## IRAK2 (Interleukin-1 receptor-associated kinase-like 2) in Homo sapiens [O43187]

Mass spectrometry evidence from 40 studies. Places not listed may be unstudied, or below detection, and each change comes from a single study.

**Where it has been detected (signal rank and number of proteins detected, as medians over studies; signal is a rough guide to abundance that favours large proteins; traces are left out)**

- A549-ACE2 cells (Homo sapiens with Severe acute respiratory syndrome-related coronavirus) — #1800 of 5700 (1 study)
- HMy2.C1R cells — #2300 of 7700 (1 study)
- endothelial colony forming cells — #3300 of 8300 (1 study)
- THP-1 macrophages — #3200 of 7100 (1 study)
- H1299 cells — #3500 of 7500 (2 studies, 1800 to 5100)
- EA.hy926 cells — #3600 of 7900 (2 studies, 3600 to 3700)
- THP-1 macrophages (Homo sapiens with Vaccinia virus) — #3700 of 7200 (1 study)
- iPSC-derived macrophages — #3200 of 5300 (1 study)
- PANC-1 cells — #4000 of 8200 (2 studies, 2400 to 5700)
- OCI-Ly1 cells — #4000 of 7900 (1 study)
- JHOC-5 cells — #3800 of 6900 (2 studies, 2900 to 4700)
- A549 cells — #4400 of 7800 (4 studies, 1100 to 5700)
- mesenchymal stem cells — #4100 of 6800 (1 study)
- PSN1 cells — #5700 of 8900 (1 study)
- kidney tubular epithelial cells — #6300 of 9200 (1 study)
- MDA-MB-468 cells — #6900 of 11000 (1 study)
- Huh7 cells — #7100 of 11000 (1 study)
- 1321N1 cells — #7100 of 11000 (1 study)

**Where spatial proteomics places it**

- cytosol — NCI-H2009 cells

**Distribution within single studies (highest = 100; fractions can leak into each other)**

- BT-549 cells 100, HCC1937 cells 41, HCC1187 cells 18, HCC1954 cells 18, down to LCC2 cells 6
- MDA-MB-157 cells 100, HCC1143 cells 85, HCC38 cells 72, HCC1419 cells 65, down to T47D cells 31
- SEM cells 100, COG-LL-356h cells 43, TMD5 cells 39, CCRF-SB cells 34, down to Jurkat cells 12

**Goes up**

- human A549 cells; influenza A virus infection (18 h) vs mock: 2.2× (n=3)
- human Caco-2 cells; TNFa-mix vs untreated: quantified only in TNFa-mix (n=6)
- subcellular fractions of human fibroblast cells; Sendai virus infection vs uninfected: 2.5× (n=3)
- human fibroblast cells; Sendai virus (4 h) vs uninfected: 1.6× (n=2)
- human fibroblast cells; Sendai virus (6 h) vs uninfected: 3.7× (n=2)
- human fibroblast cells; Sendai virus (8 h) vs uninfected: 6.3× (n=2)
- human HT-1080 fibrosarcoma cells; RSL3 vs vehicle (DMSO): 1.8× (n=3)
- total lysate of human IMR90 lung fibroblasts; replicative senescent vs proliferative: 1.9× (n=4)
- preterm infant-derived intestinal epithelial organoid monolayers; LPS and flagellin (3 h) vs untreated: 1.6× (n=30)
- human iPSC-derived macrophages (KOLF2 line) differentiated in culture; LPS (6 h) vs unstimulated: 2.1× (n=3)
- human JMSU1 bladder cancer cells; erdafitinib-resistant vs parental: 4.5× (n=3)
- human K562 leukemia cells; CDS2 knockout vs control sgRNA: 4.3× (n=4)
- human PANC-1 pancreatic cancer cells; PRLX-93936 (500 nM, 6 h) vs DMSO: 1.7× (n=2)
- human PANC-1 pancreatic cancer cells; PRLX-93936 (500 nM, 10 h) vs DMSO: 1.5× (n=3)
- human induced pluripotent stem cell-derived retinal pigment epithelium monolayers; 12 h after enzymatic dissociation vs undissociated monolayer: 2.5× (n=3)
- human induced pluripotent stem cell-derived retinal pigment epithelium monolayers; 48 h after enzymatic dissociation vs undissociated monolayer: 1.5× (n=3)
- human VL-17A cells (HepG2 derivative overexpressing alcohol dehydrogenase and CYP2E1); 100 mM ethanol for 48 h vs untreated: 1.7× (n=5)

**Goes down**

- human A549-ACE2 cells; DZNep vs vehicle, SARS-CoV infected: quantified only in SARS-CoV vehicle (n=4)
- proliferative early-passage human IMR90 lung fibroblasts; DMAG-17 (3 days) vs untreated: quantified only in untreated (n=3)
- early-stage non-small cell lung cancer tumours; large cell neuroendocrine carcinoma vs adenocarcinoma: 1.7× (n=10)
- human LX2 hepatic stellate cells; A-83-01 vs no inhibitor, both with TGFb: 3.2× (n=3)
- human PANC-1 pancreatic cancer cells; RMC-7977 (168 h) vs DMSO: 1.5× (n=3)
- human PaTu-8902 pancreatic cancer cells; 500 nM brequinar (7 days) vs DMSO: 1.6× (n=3)
- human PaTu-8902 pancreatic cancer cells; 5 uM brequinar (7 days) vs DMSO: 1.5× (n=3)
- human SW1222 colorectal cancer cells; hypoxia vs normoxia, both at pH 6.4: 2.1× (n=3)
- human SW1222 colorectal cancer cells; acidic pH 6.4 vs pH 7.4, both in hypoxia: 2× (n=3)

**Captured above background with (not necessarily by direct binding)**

- anti-FLAG pull-downs from human Huh7 cells; ATG7(2) pull-down vs empty vector pull-down: 2.1× (n=3)

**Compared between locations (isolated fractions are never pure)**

- Homo sapiens A549 cells; late vs early endosomes, infected without amphotericin B: 2× higher (n=3)